# acat1 (Acetyl-CoA acetyltransferase, mitochondrial), Xenopus tropicalis

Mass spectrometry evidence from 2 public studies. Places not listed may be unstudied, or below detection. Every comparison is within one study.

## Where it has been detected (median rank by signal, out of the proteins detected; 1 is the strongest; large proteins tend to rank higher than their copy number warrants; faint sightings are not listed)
embryo	no. 330 of 1900 (1 study)
back skin	no. 470 of 2100 (1 study)
toe tip	no. 560 of 2300 (1 study)
toe tip with claw	no. 740 of 2100 (1 study)

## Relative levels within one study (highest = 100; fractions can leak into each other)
back skin 100, toe tip 68, toe tip with claw 49

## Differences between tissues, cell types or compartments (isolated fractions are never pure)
clawed inner toe tips vs back skin [Xenopus tropicalis]: 2.1x lower (n=3)